Danio rerio sypl2a – Synaptophysin-like 2a [F1Q7F9]

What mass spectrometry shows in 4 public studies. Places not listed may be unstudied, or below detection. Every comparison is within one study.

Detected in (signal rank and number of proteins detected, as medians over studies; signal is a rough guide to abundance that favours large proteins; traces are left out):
endothelial cells [rank 770 of 2000 (1 study)]
sperm [rank 1700 of 4700 (1 study)]
PAC2 cells [rank 2000 of 6400 (1 study)]
larval trunk [rank 3300 of 5700 (1 study)]